Title: rnf168 – E3 ubiquitin-protein ligase RNF168, Xenopus laevis

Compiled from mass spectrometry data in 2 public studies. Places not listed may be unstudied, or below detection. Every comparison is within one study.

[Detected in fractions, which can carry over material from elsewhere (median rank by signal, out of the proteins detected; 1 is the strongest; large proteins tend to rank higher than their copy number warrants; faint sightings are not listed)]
egg extract, chromatin: #120 of 1100 (1 study)

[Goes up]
sperm chromatin re-isolated from Xenopus laevis egg extract | UV-C irradiated DNA vs untreated DNA | 1.9-fold (n=4)
chromatin-bound proteins from sperm chromatin incubated in Xenopus laevis egg extract | UV-C (2000 J/m2) treated vs untreated sperm chromatin, both in mock-depleted extract | quantified only in UV mock (n=4)
chromatin-bound proteins from sperm chromatin incubated in Xenopus laevis egg extract | Polk depletion vs mock depletion, on UV-C treated sperm chromatin | 14-fold (n=4)
chromatin-bound proteins from sperm chromatin incubated in Xenopus laevis egg extract | Rev1 depletion vs mock depletion, on UV-C treated sperm chromatin | 4.4-fold (n=4)

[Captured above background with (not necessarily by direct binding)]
antibody pull-downs from Xenopus laevis egg extract | SCAI-N antibody pull-down vs control IgG | quantified only in SCAI-N (n=4)